Title: Cyclic nucleotide-gated channel alpha-2 (CNGA2), Homo sapiens

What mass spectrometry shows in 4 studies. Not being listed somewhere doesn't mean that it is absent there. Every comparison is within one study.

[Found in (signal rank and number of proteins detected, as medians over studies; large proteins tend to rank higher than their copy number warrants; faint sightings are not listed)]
  pancreatic cancer cells  #2000 of 6300 (1 study)
  skeletal muscle  #3000 of 5100 (1 study)
  EGI-1 cells  #3700 of 5800 (1 study)

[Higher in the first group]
  iPSC 201B7 vs parental dermal fibroblasts, in human induced pluripotent stem cells 201B7 vs human dermal fibroblasts HDF1388 in culture: 2.1x (n=3)